== col5a3b, Collagen, type V, alpha 3b, Danio rerio [A0A0R4IN07] ==

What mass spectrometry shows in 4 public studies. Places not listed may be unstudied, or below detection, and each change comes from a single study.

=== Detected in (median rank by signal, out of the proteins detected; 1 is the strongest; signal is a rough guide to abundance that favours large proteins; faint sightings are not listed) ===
larval trunk	no. 160 of 5700 (1 study)
embryo	no. 1300 of 4600 (2 studies, 820 to 1800)
larva	no. 2100 of 6000 (1 study)